## Macaca fascicularis CRIP2 Cysteine rich protein 2 [A0A2K5VB58]

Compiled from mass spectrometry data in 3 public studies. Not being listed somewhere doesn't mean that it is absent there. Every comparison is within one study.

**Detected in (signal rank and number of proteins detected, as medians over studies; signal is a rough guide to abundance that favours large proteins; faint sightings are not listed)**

- cerebral cortex; #860 of 5300 (1 study)
- spinal cord; #1100 of 5200 (1 study)
- liver; #2700 of 4300 (1 study)

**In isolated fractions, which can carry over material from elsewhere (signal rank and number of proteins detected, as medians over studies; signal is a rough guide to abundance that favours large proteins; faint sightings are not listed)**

- cerebral cortex, synaptosomes; #390 of 7900 (1 study)